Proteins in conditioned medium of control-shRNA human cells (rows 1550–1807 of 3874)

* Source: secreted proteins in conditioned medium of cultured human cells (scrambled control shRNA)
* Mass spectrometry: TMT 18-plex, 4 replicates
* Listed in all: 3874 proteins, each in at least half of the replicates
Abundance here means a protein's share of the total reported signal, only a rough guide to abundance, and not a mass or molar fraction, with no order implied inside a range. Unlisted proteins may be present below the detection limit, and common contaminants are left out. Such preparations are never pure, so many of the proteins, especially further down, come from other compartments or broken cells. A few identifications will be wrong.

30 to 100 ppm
AAMP [Q13685]: annotated in: cell membrane and cytoplasm; ACAT1 [P24752]: annotated in: mitochondrion; ACSS2 [Q9NR19]: annotated in: cytoplasm and cytosol; ACTR10 [Q9NZ32]: annotated in: cytoplasm and cytoskeleton; ADAM17 [P78536]: annotated in: cell membrane; ADD3 [Q9UEY8]: annotated in: cytoplasm and cytoskeleton; ADO [Q96SZ5]; AFDN [P55196]: annotated in: cell junction and adherens junction; AGO1 [Q9UL18]: annotated in: cytoplasm and p-body; AGO3 [Q9H9G7]: annotated in: cytoplasm and p-body; AKR7A2 [O43488]: annotated in: mitochondrion and Golgi; ALDH16A1 [Q8IZ83]; AMY2A [P04746]: annotated in: secreted and extracellular space; ANG [P03950]: annotated in: secreted and nucleus; ANXA4 [P09525]: annotated in: zymogen granule membrane; AP2S1 [P53680]: annotated in: cell membrane and membrane; AP3B1 [O00203]: annotated in: cytoplasmic vesicle and clathrin-coated vesicle membrane; AP3D1 [O14617]: annotated in: cytoplasm and Golgi; APOE [P02649]: annotated in: secreted and extracellular space; ARGLU1 [Q9NWB6]: annotated in: nucleus and chromosome; ARHGEF18 [Q6ZSZ5]: annotated in: cytoplasm and cytoskeleton; ARHGEF7 [Q14155]: annotated in: cell junction and focal adhesion; ARMT1 [Q9H993]; ARPC5L [Q9BPX5]: annotated in: cytoplasm and cytoskeleton; ASH2L [Q9UBL3]: annotated in: nucleus; ASL [P04424]; BAG6 [P46379]: annotated in: cytoplasm and cytosol.
BAX [Q07812]: annotated in: mitochondrion and cytoplasm; BCAT2 [O15382]: annotated in: mitochondrion; BCLAF1 [Q9NYF8]: annotated in: cytoplasm and nucleus; BIN1 [O00499]: annotated in: nucleus and cytoplasm; BTF3L4 [Q96K17]; BZW2 [Q9Y6E2]: annotated in: cytoplasm; CASP3 [P42574]: annotated in: cytoplasm; CBR3 [O75828]: annotated in: cytoplasm; CD151 [P48509]: annotated in: cell membrane; CDCP1 [Q9H5V8]: annotated in: cell membrane and secreted; CDK6 [Q00534]: annotated in: cytoplasm and nucleus; CHID1 [Q9BWS9]: annotated in: secreted and lysosome; CHRDL1 [Q9BU40]: annotated in: secreted; CHST3 [Q7LGC8]: annotated in: Golgi; CIRBP [Q14011]: annotated in: nucleus and nucleoplasm; COL1A2 [P08123]: annotated in: secreted and extracellular space; COMP [P49747]: annotated in: secreted and extracellular space; COPS6 [Q7L5N1]: annotated in: nucleus and cytoplasm; COPZ1 [P61923]: annotated in: cytoplasm and Golgi; CPSF1 [Q10570]: annotated in: nucleus and nucleoplasm; CPSF6 [Q16630]: annotated in: nucleus and nucleoplasm; CRLF3 [Q8IUI8]: annotated in: cytoplasm; CRMP1 [Q14194]: annotated in: cytoplasm and cytoskeleton; CRTAP [O75718]: annotated in: secreted and extracellular space; CSNK1A1 [P48729]: annotated in: cytoplasm and cytoskeleton; CSNK2A1 [P68400]: annotated in: nucleus; CSTF2 [P33240]: annotated in: nucleus.
CTBP1 [Q13363]: annotated in: cytoplasm and nucleus; CTBP2 [P56545]: annotated in: nucleus and synapse; CTNNA1 [P35221]: annotated in: cytoplasm and cytoskeleton; CTNNBL1 [Q8WYA6]: annotated in: nucleus and cytoplasm; CTPS2 [Q9NRF8]; CWF19L1 [Q69YN2]; DCBLD2 [Q96PD2]: annotated in: membrane; DDX23 [Q9BUQ8]: annotated in: nucleus and chromosome; DDX6 [P26196]: annotated in: cytoplasm and p-body; DKC1 [O60832]: annotated in: nucleus and nucleolus; DLG1 [Q12959]: annotated in: cell membrane and basolateral cell membrane; DNAH5 [Q8TE73]: annotated in: cytoplasm and cytoskeleton; DSP [P15924]: annotated in: cell junction and desmosome; ECHDC1 [Q9NTX5]: annotated in: cytoplasm and cytosol; EEF1E1 [O43324]: annotated in: cytoplasm and cytosol; EFNB2 [P52799]: annotated in: cell membrane and cell junction; EIF1 [P41567]: annotated in: cytoplasm; EIF1B [O60739]; EIF4E [P06730]: annotated in: cytoplasm and p-body; EIF5 [P55010]: annotated in: cytoplasm; EMD [P50402]: annotated in: nucleus; EPHB4 [P54760]: annotated in: cell membrane; ERO1A [Q96HE7]: annotated in: endoplasmic reticulum and Golgi; ESYT1 [Q9BSJ8]: annotated in: endoplasmic reticulum and cell membrane; ETFB [P38117]: annotated in: mitochondrion; EXOSC7 [Q15024]: annotated in: nucleus and nucleolus; EXOSC8 [Q96B26]: annotated in: cytoplasm and nucleus.
EXOSC9 [Q06265]: annotated in: cytoplasm and nucleus; EXTL2 [Q9UBQ6]: annotated in: endoplasmic reticulum and secreted; FAF1 [Q9UNN5]: annotated in: nucleus; FAM91A1 [Q658Y4]: annotated in: Golgi and cytoplasmic vesicle; FAM98A [Q8NCA5]; FBL [P22087]: annotated in: nucleus and nucleolus; FKBP2 [P26885]: annotated in: endoplasmic reticulum; FLRT2 [O43155]: annotated in: cell membrane and endoplasmic reticulum; FNBP1 [Q96RU3]: annotated in: cytoplasm and cytoskeleton; FNTA [P49354]; GALC [P54803]: annotated in: lysosome; GATD1 [Q8NB37]: annotated in: secreted and early endosome; GATD3B [A0A0B4J2D5]; GBP2 [P32456]: annotated in: cytoplasmic vesicle membrane and Golgi; GCLC [P48506]; GIPC1 [O14908]: annotated in: cytoplasm and membrane; GLB1 [P16278]: annotated in: lysosome and cytoplasm; GNA12 [Q03113]: annotated in: cell membrane and lateral cell membrane; GNA13 [Q14344]: annotated in: cell membrane and melanosome; GPC1 [P35052]: annotated in: cell membrane and endosome; GSTT2 [P0CG29]: annotated in: cytoplasm and cytosol; GTF2B [Q00403]: annotated in: nucleus and chromosome; GTF2F2 [P13984]: annotated in: nucleus; HCFC1 [P51610]: annotated in: cytoplasm and nucleus; HGFAC [Q04756]: annotated in: secreted; HMGB3 [O15347]: annotated in: nucleus and chromosome; HMGN1 [P05114]: annotated in: nucleus and cytoplasm.
HNRNPH3 [P31942]: annotated in: nucleus; IFIT5 [Q13325]: annotated in: cell projection and ruffle membrane; IGFBP2 [P18065]: annotated in: secreted; IMPDH1 [P20839]: annotated in: cytoplasm and nucleus; IMUP [Q9GZP8]: annotated in: nucleus; INPP1 [P49441]; IPO11 [Q9UI26]: annotated in: cytoplasm and nucleus; ITGA6 [P23229]: annotated in: cell membrane; ITGB4 [P16144]: annotated in: cell membrane and cell junction; LARP1 [Q6PKG0]: annotated in: cytoplasm and cytoplasmic granule; LAYN [Q6UX15]: annotated in: membrane; LNPEP [Q9UIQ6]: annotated in: cell membrane and secreted; LOX [P28300]: annotated in: secreted and extracellular space; LRRC40 [Q9H9A6]; LRRC47 [Q8N1G4]; LUC7L [Q9NQ29]; MAN1B1 [Q9UKM7]: annotated in: endoplasmic reticulum; MAPK3 [P27361]: annotated in: cytoplasm and nucleus; MARCKS [P29966]: annotated in: cell membrane and cytoplasm; MARCKSL1 [P49006]: annotated in: cytoplasm and cytoskeleton; MELTF [P08582]: annotated in: cell membrane; MFAP2 [P55001]: annotated in: secreted and extracellular space; MORF4L1 [Q9UBU8]: annotated in: nucleus; MRPS27 [Q92552]: annotated in: cytoplasm and mitochondrion; MSLN [Q13421]: annotated in: cell membrane and Golgi; MYL6B [P14649]; MYO6 [Q9UM54]: annotated in: Golgi and nucleus.
NCOA5 [Q9HCD5]: annotated in: nucleus; NEDD4 [P46934]: annotated in: cytoplasm and nucleus; NHLRC2 [Q8NBF2]: annotated in: cytoplasm and cytosol; NIBAN1 [Q9BZQ8]: annotated in: cytoplasm and membrane; NOP2 [P46087]: annotated in: nucleus and nucleolus; NOP56 [O00567]: annotated in: nucleus and nucleolus; NT5C [Q8TCD5]: annotated in: cytoplasm; NUDT3 [O95989]: annotated in: cytoplasm and nucleus; OSGEP [Q9NPF4]: annotated in: cytoplasm and nucleus; OSMR [Q99650]: annotated in: membrane; PABPN1 [Q86U42]: annotated in: nucleus and cytoplasm; PALM2AKAP2 [Q9Y2D5]: annotated in: apical cell membrane; PAWR [Q96IZ0]: annotated in: cytoplasm and nucleus; PCNP [Q8WW12]: annotated in: nucleus; PCYT2 [Q99447]; PDE6D [O43924]: annotated in: cytoplasm and cytosol; PFKM [P08237]: annotated in: cytoplasm; PITHD1 [Q9GZP4]: annotated in: cytoplasm; PKN2 [Q16513]: annotated in: cytoplasm and nucleus; PLD3 [Q8IV08]: annotated in: endoplasmic reticulum and lysosome; POLR1C [O15160]: annotated in: nucleus and nucleolus; POLR2E [P19388]: annotated in: nucleus and nucleolus; POLR2H [P52434]: annotated in: nucleus and nucleolus; PPCS [Q9HAB8]; PPIL4 [Q8WUA2]: annotated in: nucleus; PPM1B [O75688]: annotated in: cytoplasm and cytosol; PPP6C [O00743]: annotated in: mitochondrion and cytoplasm.
PRKAG1 [P54619]; PRKCI [P41743]: annotated in: cytoplasm and membrane; PRSS23 [O95084]: annotated in: secreted; PSMG1 [O95456]: annotated in: cytoplasm and endoplasmic reticulum; PTBP3 [O95758]; PTGR2 [Q8N8N7]: annotated in: cytoplasm; PTPRM [P28827]: annotated in: cell membrane; PUDP [Q08623]; PXN [P49023]: annotated in: cytoplasm and cytoskeleton; QTRT2 [Q9H974]: annotated in: cytoplasm and mitochondrion; RABGGTA [Q92696]; RAD50 [Q92878]: annotated in: nucleus and chromosome; RAP1A [P62834]: annotated in: cell membrane and cytoplasm; RBM12 [Q9NTZ6]: annotated in: nucleus; RBM22 [Q9NW64]: annotated in: nucleus and cytoplasm; RBM25 [P49756]: annotated in: nucleus and cytoplasm; RCN2 [Q14257]: annotated in: endoplasmic reticulum; RNASE4 [P34096]: annotated in: secreted; RPA2 [P15927]: annotated in: nucleus and pml body; RPL18 [Q07020]: annotated in: cytoplasm and cytosol; RPL31 [P62899]: annotated in: cytoplasm; RPL36A [P83881]: annotated in: cytoplasm; RPL36AL [Q969Q0]: annotated in: cytoplasm; RRP9 [O43818]: annotated in: nucleus and nucleolus; RUFY1 [Q96T51]: annotated in: early endosome membrane; SAP18 [O00422]: annotated in: nucleus and cytoplasm; SAR1A [Q9NR31]: annotated in: endoplasmic reticulum and Golgi.
SEC13 [P55735]: annotated in: cytoplasmic vesicle and copii-coated vesicle membrane; SEH1L [Q96EE3]: annotated in: chromosome and centromere; SETD7 [Q8WTS6]: annotated in: nucleus and chromosome; SF3A2 [Q15428]: annotated in: nucleus; SF3A3 [Q12874]: annotated in: nucleus; SIRT5 [Q9NXA8]: annotated in: mitochondrion and cytoplasm; SLTM [Q9NWH9]: annotated in: nucleus; SMARCC1 [Q92922]: annotated in: nucleus and cytoplasm; SMARCC2 [Q8TAQ2]: annotated in: nucleus; SMPD1 [P17405]: annotated in: lysosome and lipid droplet; SNRNP40 [Q96DI7]: annotated in: nucleus; SRI [P30626]: annotated in: cytoplasm and sarcoplasmic reticulum membrane; SRP68 [Q9UHB9]: annotated in: cytoplasm and nucleus; STAT3 [P40763]: annotated in: cytoplasm and nucleus; STXBP2 [Q15833]; TATDN1 [Q6P1N9]: annotated in: nucleus; TBL1Y [Q9BQ87]: annotated in: nucleus; TCN2 [P20062]: annotated in: secreted; TFAM [Q00059]: annotated in: mitochondrion; TIGAR [Q9NQ88]: annotated in: cytoplasm and nucleus; TJP1 [Q07157]: annotated in: cell membrane and cell junction; TMSB4X [P62328]: annotated in: cytoplasm and cytoskeleton; TNKS1BP1 [Q9C0C2]: annotated in: nucleus and cytoplasm; TNPO3 [Q9Y5L0]: annotated in: nucleus and cytoplasm; TOMM34 [Q15785]: annotated in: cytoplasm and mitochondrion; TOMM70 [O94826]: annotated in: mitochondrion; TPD52L2 [O43399].
TRNT1 [Q96Q11]: annotated in: mitochondrion and cytoplasm; TSG101 [Q99816]: annotated in: cytoplasm and early endosome membrane; UBE2A [P49459]: annotated in: late endosome and lysosome; UBE2D2 [P62837]; UBE2E1 [P51965]: annotated in: nucleus; UBE2L6 [O14933]; UNG [P13051]: annotated in: mitochondrion and nucleus; USP8 [P40818]: annotated in: cytoplasm and nucleus; UTRN [P46939]: annotated in: postsynaptic cell membrane and cytoplasm; WDR11 [Q9BZH6]: annotated in: cytoplasm and cytoskeleton; WDR82 [Q6UXN9]: annotated in: nucleus and chromosome; WNK1 [Q9H4A3]: annotated in: cytoplasm and nucleus; ZC3H15 [Q8WU90]: annotated in: cytoplasm and nucleus; ZFPL1 [O95159]: annotated in: Golgi; ZFR [Q96KR1]: annotated in: nucleus and cytoplasm; ZNF207 [O43670]: annotated in: nucleus and chromosome; ZNRD2 [O60232]: annotated in: cytoplasm; ZYX [Q15942]: annotated in: cytoplasm and cytoskeleton.

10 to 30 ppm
ADGRF5 [Q8IZF2]: annotated in: cell membrane; ATXN2 [Q99700]: annotated in: cytoplasm; BAG3 [O95817]: annotated in: nucleus and cytoplasm; C1R [P00736]: annotated in: secreted and cell surface; CPSF3 [Q9UKF6]: annotated in: nucleus; DDX50 [Q9BQ39]: annotated in: nucleus and nucleolus; EHD2 [Q9NZN4]: annotated in: cell membrane and membrane; EXOSC4 [Q9NPD3]: annotated in: cytoplasm and nucleus; GOLGB1 [Q14789]: annotated in: Golgi; IGF2BP3 [O00425]: annotated in: nucleus and cytoplasm; IGFBP5 [P24593]: annotated in: secreted and cytoplasm; KIFBP [Q96EK5]: annotated in: cytoplasm and cytoskeleton; LSM12 [Q3MHD2]: annotated in: cytoplasm; MCM2 [P49736]: annotated in: nucleus and chromosome; MYG1 [Q9HB07]: annotated in: nucleus and nucleoplasm; OXCT1 [P55809]: annotated in: mitochondrion; PAPSS1 [O43252]; PML [P29590]: annotated in: nucleus and nucleoplasm; PRPF4 [O43172]: annotated in: nucleus; SMPDL3A [Q92484]: annotated in: secreted; SRSF2 [Q01130]: annotated in: nucleus and nucleoplasm.
STK10 [O94804]: annotated in: cell membrane; VNN1 [O95497]: annotated in: cell membrane; WDR6 [Q9NNW5]: annotated in: cytoplasm.